Ski8 Uncharacterized protein in Drosophila melanogaster [Q9XZ19]

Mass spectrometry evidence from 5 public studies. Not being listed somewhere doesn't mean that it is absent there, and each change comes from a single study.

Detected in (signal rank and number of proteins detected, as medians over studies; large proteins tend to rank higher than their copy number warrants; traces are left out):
embryo | #680 of 1600 (1 study)
testis | #1700 of 5700 (1 study)
head | #2700 of 5300 (1 study)

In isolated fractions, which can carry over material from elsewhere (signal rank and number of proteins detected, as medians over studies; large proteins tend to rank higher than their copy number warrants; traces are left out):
embryo, nuclear matrix | #140 of 1300 (1 study)
embryo, nucleus | #430 of 3600 (1 study)